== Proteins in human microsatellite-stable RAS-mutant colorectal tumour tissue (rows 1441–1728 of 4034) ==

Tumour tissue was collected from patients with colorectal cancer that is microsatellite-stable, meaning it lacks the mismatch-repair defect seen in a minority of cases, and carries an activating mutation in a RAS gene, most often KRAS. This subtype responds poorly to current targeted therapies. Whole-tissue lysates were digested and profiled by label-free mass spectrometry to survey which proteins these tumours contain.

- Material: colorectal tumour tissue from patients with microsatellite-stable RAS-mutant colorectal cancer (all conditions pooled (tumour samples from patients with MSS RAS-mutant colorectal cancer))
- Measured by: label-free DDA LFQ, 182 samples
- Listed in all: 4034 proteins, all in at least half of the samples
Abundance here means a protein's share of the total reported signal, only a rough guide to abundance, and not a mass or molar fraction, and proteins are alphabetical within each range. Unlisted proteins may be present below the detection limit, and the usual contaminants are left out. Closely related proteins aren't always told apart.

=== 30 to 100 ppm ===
gene_name,description
ACAD9,"Complex I assembly factor ACAD9, mitochondrial"
ACADSB,"Short/branched chain specific acyl-CoA dehydrogenase, mitochondrial"
ACIN1,Apoptotic chromatin condensation inducer in the nucleus
ACOT13,Acyl-coenzyme A thioesterase 13
ACSS2,"Acetyl-coenzyme A synthetase, cytoplasmic"
ADGRE5,Adhesion G protein-coupled receptor E5
ADK,Adenosine kinase
ADSL,Adenylosuccinate lyase
AGMAT,"Guanidino acid hydrolase, mitochondrial"
AGT,Angiotensinogen
AIMP2,Aminoacyl tRNA synthase complex-interacting multifunctional protein 2
AK4,"Adenylate kinase 4, mitochondrial"
AMACR,Alpha-methylacyl-CoA racemase
AMBP,Protein AMBP
ANKFY1,Rabankyrin-5
AOC1,Diamine oxidase [copper-containing]
AP1G1,AP-1 complex subunit gamma-1
AP2A2,AP-2 complex subunit alpha-2
APOC1,Apolipoprotein C-I
ARF5,ADP-ribosylation factor 5
ARF6,ADP-ribosylation factor 6
ARFGEF1,Brefeldin A-inhibited guanine nucleotide-exchange protein 1
ARHGEF1,Rho guanine nucleotide exchange factor 1
ATP13A1,Endoplasmic reticulum transmembrane helix translocase
ATP2A3,Sarcoplasmic/endoplasmic reticulum calcium ATPase 3
ATP5MF,"ATP synthase F(0) complex subunit f, mitochondrial"
ATP5MK,"ATP synthase F(0) complex subunit k, mitochondrial"
ATP6V1E1,V-type proton ATPase subunit E 1
BANF1,Barrier-to-autointegration factor
BCCIP,BRCA2 and CDKN1A-interacting protein
BCKDHA,"2-oxoisovalerate dehydrogenase subunit alpha, mitochondrial"
BZW2,eIF5-mimic protein 1
C1QB,Complement C1q subcomponent subunit B
C1QC,Complement C1q subcomponent subunit C
C1R,Complement C1r subcomponent
CARM1,Histone-arginine methyltransferase CARM1
CASP6,Caspase-6
CCAR1,Cell division cycle and apoptosis regulator protein 1
CCDC47,PAT complex subunit CCDC47
CD74,HLA class II histocompatibility antigen gamma chain
CD81,CD81 antigen
CDC5L,Cell division cycle 5-like protein
CDK1,Cyclin-dependent kinase 1
CDK5RAP3,CDK5 regulatory subunit-associated protein 3
CEACAM6,Cell adhesion molecule CEACAM6
CES1,Liver carboxylesterase 1
CHCHD2/CHCHD2P9,Coiled-coil-helix-coiled-coil-helix domain-containing protein 2
CLDN3,Claudin-3
CLINT1,Clathrin interactor 1
CLPP,"ATP-dependent Clp protease proteolytic subunit, mitochondrial"
CLTB,Clathrin light chain B
CNBP,CCHC-type zinc finger nucleic acid binding protein
CNP,"2',3'-cyclic-nucleotide 3'-phosphodiesterase"
COL18A1,Collagen alpha-1(XVIII) chain
CORO7,Coronin-7
CPSF6,Cleavage and polyadenylation specificity factor subunit 6
CRAT,Carnitine O-acetyltransferase
CRIP1,Cysteine-rich protein 1
CRIP2,Cysteine-rich protein 2
CRK,Adapter molecule crk
CRKL,Crk-like protein
CSDE1,Cold shock domain-containing protein E1
CSK,Tyrosine-protein kinase CSK
CSNK2B,Casein kinase II subunit beta
CTPS1,CTP synthase 1
CUL4A,Cullin-4A
CZIB,CXXC motif containing zinc binding protein
DAP3,Small ribosomal subunit protein mS29
DCPS,m7GpppX diphosphatase
DCXR,L-xylulose reductase
DDX18,ATP-dependent RNA helicase DDX18
DDX19A,ATP-dependent RNA helicase DDX19A
DDX23,Probable ATP-dependent RNA helicase DDX23
DDX39A,ATP-dependent RNA helicase DDX39A
DDX42,ATP-dependent RNA helicase DDX42
DHRS7,Dehydrogenase/reductase SDR family member 7
DIS3,Exosome complex exonuclease RRP44
DMBT1,Scavenger receptor cysteine-rich domain-containing protein DMBT1
DNAJA1,DnaJ homolog subfamily A member 1
DRG1,Developmentally-regulated GTP-binding protein 1
DUT,"Deoxyuridine 5'-triphosphate nucleotidohydrolase, mitochondrial"
ECPAS,Proteasome adapter and scaffold protein ECM29
EDF1,Endothelial differentiation-related factor 1
EHHADH,Peroxisomal bifunctional enzyme
EIF2AK2,"Interferon-induced, double-stranded RNA-activated protein kinase"
EIF3K,Eukaryotic translation initiation factor 3 subunit K
EIF4B,Eukaryotic translation initiation factor 4B
EIF4E,Eukaryotic translation initiation factor 4E
ENSA,Alpha-endosulfine
EPS8L3,Epidermal growth factor receptor kinase substrate 8-like protein 3
ESYT2,Extended synaptotagmin-2
FAM114A1,Protein NOXP20
FAM98B,Protein FAM98B
FBLN2,Fibulin-2
FDXR,"NADPH:adrenodoxin oxidoreductase, mitochondrial"
FERMT1,Fermitin family homolog 1
FLII,Protein flightless-1 homolog
FLOT1,Flotillin-1
FUBP3,Far upstream element-binding protein 3
FUCA1,Tissue alpha-L-fucosidase
GALNT2,Polypeptide N-acetylgalactosaminyltransferase 2
GALNT3,Polypeptide N-acetylgalactosaminyltransferase 3
GBE1,"1,4-alpha-glucan-branching enzyme"
GMFB,Glia maturation factor beta
GMPPA,Mannose-1-phosphate guanylyltransferase regulatory subunit alpha
GNPNAT1,Glucosamine 6-phosphate N-acetyltransferase
GOLGB1,Golgin subfamily B member 1
GOLIM4,Golgi integral membrane protein 4
GOLM1,Golgi membrane protein 1
GOLPH3,Golgi phosphoprotein 3
GPX3,Glutathione peroxidase 3
GTF2F1,General transcription factor IIF subunit 1
GYG1,Glycogenin-1
H2AZ2/H2AZ1,Histone H2A.V
H6PD,GDH/6PGL endoplasmic bifunctional protein
HBG1,Hemoglobin subunit gamma-1
HEBP1,Heme-binding protein 1
HINT2,Adenosine 5'-monophosphoramidase HINT2
HMGCS1,"Hydroxymethylglutaryl-CoA synthase, cytoplasmic"
IDH3G,"Isocitrate dehydrogenase [NAD] subunit gamma, mitochondrial"
IFI16,Gamma-interferon-inducible protein 16
IGF2R,Cation-independent mannose-6-phosphate receptor
IGLL5/IGLC1,Immunoglobulin lambda-like polypeptide 5
IMPA1,Inositol monophosphatase 1
ISOC1,Isochorismatase domain-containing protein 1
ISOC2,Isochorismatase domain-containing protein 2
IST1,IST1 homolog
ITGAV,Integrin alpha-V
ITGB2,Integrin beta-2
ITGB6,Integrin beta-6
ITPR3,"Inositol 1,4,5-trisphosphate-gated calcium channel ITPR3"
JPT1,Jupiter microtubule associated homolog 1
KLC1,Kinesin light chain 1
KLC4,Kinesin light chain 4
KPNA4,Importin subunit alpha-3
LACTB2,Endoribonuclease LACTB2
LAMB1,Laminin subunit beta-1
LARP1,La-related protein 1
LIMS1,LIM and senescent cell antigen-like-containing domain protein 1
LLGL2,LLGL scribble cell polarity complex component 2
LMCD1,LIM and cysteine-rich domains protein 1
LRPAP1,Alpha-2-macroglobulin receptor-associated protein
LRRFIP1,Leucine-rich repeat flightless-interacting protein 1
LSM2,U6 snRNA-associated Sm-like protein LSm2
LSM4,U6 snRNA-associated Sm-like protein LSm4
LSS,Lanosterol synthase
MAGOH/MAGOHB,Protein mago nashi homolog
MAN2A1,Alpha-mannosidase 2
MCM7,DNA replication licensing factor MCM7
MCU,"Calcium uniporter protein, mitochondrial"
MESD,LRP chaperone MESD
MIPEP,Mitochondrial intermediate peptidase
MISP,Mitotic interactor and substrate of PLK1
MIX23,Protein MIX23
MMUT,"Methylmalonyl-CoA mutase, mitochondrial"
MRE11,Double-strand break repair protein MRE11
MRPL15,Large ribosomal subunit protein uL15m
MRPL37,Large ribosomal subunit protein mL37
MRPS17,Small ribosomal subunit protein uS17m
MYCBP,c-Myc-binding protein
MYG1,MYG1 exonuclease
MYH10,Myosin-10
MYO1B,Unconventional myosin-Ib
NAE1,NEDD8-activating enzyme E1 regulatory subunit
NAXE,NAD(P)H-hydrate epimerase
NCBP1,Nuclear cap-binding protein subunit 1
NCEH1,Neutral cholesterol ester hydrolase 1
NDRG2,Protein NDRG2
NDRG3,Protein NDRG3
NDUFA4,Cytochrome c oxidase subunit NDUFA4
NDUFAB1,"Acyl carrier protein, mitochondrial"
NDUFAF2,NADH dehydrogenase [ubiquinone] 1 alpha subcomplex assembly factor 2
NDUFS5,NADH dehydrogenase [ubiquinone] iron-sulfur protein 5
NDUFS8,"NADH dehydrogenase [ubiquinone] iron-sulfur protein 8, mitochondrial"
NDUFV2,"NADH dehydrogenase [ubiquinone] flavoprotein 2, mitochondrial"
NID1,Nidogen-1
NMES1,Normal mucosa of esophagus-specific gene 1 protein
NMT1,Glycylpeptide N-tetradecanoyltransferase 1
NUCB2,Nucleobindin-2
NUP93,Nuclear pore complex protein Nup93
OCRL,Inositol polyphosphate 5-phosphatase OCRL
OSTF1,Osteoclast-stimulating factor 1
PABPN1,Polyadenylate-binding protein 2
PBDC1,Protein PBDC1
PDCD10,Programmed cell death protein 10
PDIA5,Protein disulfide-isomerase A5
PDLIM3,PDZ and LIM domain protein 3
PDS5B,Sister chromatid cohesion protein PDS5 homolog B
PFAS,Phosphoribosylformylglycinamidine synthase
PFDN2,Prefoldin subunit 2
PFDN5,Prefoldin subunit 5
PFKFB2,"6-phosphofructo-2-kinase/fructose-2,6-bisphosphatase 2"
PFKM,"ATP-dependent 6-phosphofructokinase, muscle type"
PGAM5,"Serine/threonine-protein phosphatase PGAM5, mitochondrial"
PICALM,Phosphatidylinositol-binding clathrin assembly protein
PLPBP,Pyridoxal phosphate homeostasis protein
PON2,Serum paraoxonase/arylesterase 2
PPP3CA,Protein phosphatase 3 catalytic subunit alpha
PRELP,Prolargin
PRG2,Bone marrow proteoglycan
PRKAA1,5'-AMP-activated protein kinase catalytic subunit alpha-1
PRKACA,cAMP-dependent protein kinase catalytic subunit alpha
PRKAR1A,cAMP-dependent protein kinase type I-alpha regulatory subunit
PRKRA,Interferon-inducible double-stranded RNA-dependent protein kinase activator A
PRMT5,Protein arginine N-methyltransferase 5
PRPF6,Pre-mRNA-processing factor 6
PRRC1,Protein PRRC1
PSAT1,Phosphoserine aminotransferase
PSMB7,Proteasome subunit beta type-7
PSMD8,26S proteasome non-ATPase regulatory subunit 8
PSMF1,Proteasome inhibitor PI31 subunit
PTBP3,Polypyrimidine tract-binding protein 3
PTGES2,Prostaglandin E synthase 2
PTGR1,Prostaglandin reductase 1
PTMS,Parathymosin
PTPN11,Tyrosine-protein phosphatase non-receptor type 11
PTPRC,Receptor-type tyrosine-protein phosphatase C
RAB18,Ras-related protein Rab-18
RAB21,Ras-related protein Rab-21
RBM25,RNA-binding protein 25
RBM8A,RNA-binding protein 8A
REG4,Regenerating islet-derived protein 4
RER1,Protein RER1
RNF213,E3 ubiquitin-protein ligase RNF213
RPL29,Large ribosomal subunit protein eL29
RPS15,Small ribosomal subunit protein uS19
RPS6KA1,Ribosomal protein S6 kinase alpha-1
RRAS,Ras-related protein R-Ras
RSL1D1,Ribosomal L1 domain-containing protein 1
S100A16,Protein S100-A16
SACM1L,Phosphatidylinositol-3-phosphatase SAC1
SAFB,Scaffold attachment factor B1
SAFB2,Scaffold attachment factor B2
SCCPDH,Saccharopine dehydrogenase-like oxidoreductase
SEC11A,Signal peptidase complex catalytic subunit SEC11A
SEC63,Translocation protein SEC63 homolog
SEPTIN8,Septin-8
SF3A2,Splicing factor 3A subunit 2
SF3B6,Splicing factor 3B subunit 6
SH3GLB1,Endophilin-B1
SH3KBP1,SH3 domain-containing kinase-binding protein 1
SIAE,Sialate O-acetylesterase
SLC25A11,Mitochondrial 2-oxoglutarate/malate carrier protein
SLC25A4,ADP/ATP translocase 1
SLK,STE20-like serine/threonine-protein kinase
SMARCC2,SWI/SNF complex subunit SMARCC2
SNRPF,Small nuclear ribonucleoprotein F
SNRPG/SNRPGP15,Small nuclear ribonucleoprotein G
SNX9,Sorting nexin-9
SRPRA,Signal recognition particle receptor subunit alpha
SRSF9,Serine/arginine-rich splicing factor 9
SSR1,Translocon-associated protein subunit alpha
ST14,Suppressor of tumorigenicity 14 protein
STAU1,Double-stranded RNA-binding protein Staufen homolog 1
STX12,Syntaxin-12
STXBP2,Syntaxin-binding protein 2
STXBP3,Syntaxin-binding protein 3
SURF4,Surfeit locus protein 4
SYK,Tyrosine-protein kinase SYK
SYPL1,Synaptophysin-like protein 1
TAP2,Antigen peptide transporter 2
TAPBP,Tapasin
TBCB,Tubulin-folding cofactor B
TBRG4,FAST kinase domain-containing protein 4
TCOF1,Treacle protein
TFAM,"Transcription factor A, mitochondrial"
THUMPD1,THUMP domain-containing protein 1
TKFC,Triokinase/FMN cyclase
TMCO1,Calcium load-activated calcium channel
TMEM205,Transmembrane protein 205
TNKS1BP1,182 kDa tankyrase-1-binding protein
TOMM34,Mitochondrial import receptor subunit TOM34
TPMT,Thiopurine S-methyltransferase
TRA2B,Transformer-2 protein homolog beta
TSNAX,Translin-associated protein X
TUBA1C,Tubulin alpha-1C chain
UBAP2L,Ubiquitin-associated protein 2-like
UBE2M,NEDD8-conjugating enzyme Ubc12
UBE2V1,Ubiquitin-conjugating enzyme E2 variant 1
UCHL5,Ubiquitin carboxyl-terminal hydrolase isozyme L5
UFC1,Ubiquitin-fold modifier-conjugating enzyme 1
VBP1,Prefoldin subunit 3
VPS4B,Vacuolar protein sorting-associated protein 4B
XRN2,5'-3' exoribonuclease 2
YKT6,Synaptobrevin homolog YKT6
YTHDF3,YTH domain-containing family protein 3
ZC3HAV1,Zinc finger CCCH-type antiviral protein 1
ZG16,Zymogen granule membrane protein 16